## dmsD – Tat proofreading chaperone DmsD in Escherichia coli [P69853]

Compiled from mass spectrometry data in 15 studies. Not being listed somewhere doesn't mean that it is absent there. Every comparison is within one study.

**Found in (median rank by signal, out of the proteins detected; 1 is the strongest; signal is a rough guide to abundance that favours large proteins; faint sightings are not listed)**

• cultured cells (Escherichia coli with Escherichia virus T7); rank 1500 of 2700 (1 study)
• cultured cells; rank 1400 of 2200 (10 studies, middle half 1100 to 1500)
• cultured cells (Escherichia coli with Escherichia phage hildybeyeler); rank 1500 of 2400 (1 study)

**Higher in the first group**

• Escherichia coli K-12 MG1655 cells grown in Gutnick minimal medium and nitrogen-starved for 24 h; hfq deletion vs wild type: 1.6× (n=3)
• Escherichia coli BW25113 cells grown anaerobically in LB with nitrate; tusA deletion vs wild type: 1.7× (n=3)
• Escherichia coli BW25113 cells grown anaerobically in LB with nitrate; mnmA deletion vs wild type: 1.5× (n=3)

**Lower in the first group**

• Escherichia coli K-12 MG1655 cells grown in MOPS glucose minimal medium; aerobic vs anaerobic growth, wild type: 2.5× (n=3)
• Escherichia coli K-12 MG1655 cultures; 5x rnpA49 amplification vs rnpA49 parent, both at 30 C: 1.4× (n=2)
• Escherichia coli K-12 MG1655 cultures; 5x rnpA49 amplification vs rnpA49 parent, both at 40 C: 1.8× (n=2)
• Escherichia coli clinical isolate FI14 cultures in LB medium; recA deletion vs wild type, both treated with ciprofloxacin: 1.5× (n=6)